## Small molecules identified by LC-MS/MS in mouse samples

Samples from mice were analysed by reversed-phase liquid chromatography coupled to tandem mass spectrometry in positive ion mode. Compounds were named by matching their fragmentation spectra to reference libraries. The study does not say which material was sampled.

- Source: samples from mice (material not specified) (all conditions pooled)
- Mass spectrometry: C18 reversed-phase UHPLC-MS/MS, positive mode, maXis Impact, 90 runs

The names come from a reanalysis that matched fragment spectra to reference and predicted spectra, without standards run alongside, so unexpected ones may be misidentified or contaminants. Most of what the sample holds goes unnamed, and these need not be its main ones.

name	runs_identified_in
Phenylalanine	89/90
12-Ketolithocholic acid	87/90
Tryptophan	84/90
Tyrosine	81/90
Diferuloylputrescine	54/90
Adenine	28/90
Xanthurenic acid	27/90
Riboflavin	25/90
Equol	17/90
N6-Succinyladenosine	16/90
Guanine	9/90
Urocanic acid	8/90
Kynurenic acid	7/90
Arginine	5/90
Trp-Phe	5/90

Besides aromatic amino acids and purines, the list holds compounds that come from diet and gut microbes. Equol is made by intestinal bacteria from the soy isoflavone daidzein, and 12-ketolithocholic acid is a secondary bile acid, which together point to gut contents or faeces of animals fed a plant-based chow. Because the material is not stated, this is an inference and not a documented origin.